Title: Sus scrofa SAP130 Histone deacetylase complex subunit SAP130 isoform X2

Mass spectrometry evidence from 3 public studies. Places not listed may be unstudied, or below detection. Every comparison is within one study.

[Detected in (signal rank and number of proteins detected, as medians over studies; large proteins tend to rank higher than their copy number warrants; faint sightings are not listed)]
• granulosa cells; no. 3000 of 4300 (1 study)
• pancreas; no. 4100 of 6000 (1 study)
• pancreatic ductal organoids; no. 4800 of 8300 (1 study)